Title: PAM, Peptidylglycine alpha-amidating monooxygenase in Oryctolagus cuniculus [G1SFR5]

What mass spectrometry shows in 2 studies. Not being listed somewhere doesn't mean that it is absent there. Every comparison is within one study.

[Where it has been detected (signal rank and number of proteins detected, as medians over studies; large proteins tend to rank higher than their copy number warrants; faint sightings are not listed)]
- seminal plasma; no. 11 of 460 (1 study)
- heart left ventricle; no. 2800 of 4300 (1 study)

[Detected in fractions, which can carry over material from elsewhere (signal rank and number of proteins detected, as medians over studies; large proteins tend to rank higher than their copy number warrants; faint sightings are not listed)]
- sperm, membranes; no. 48 of 680 (1 study)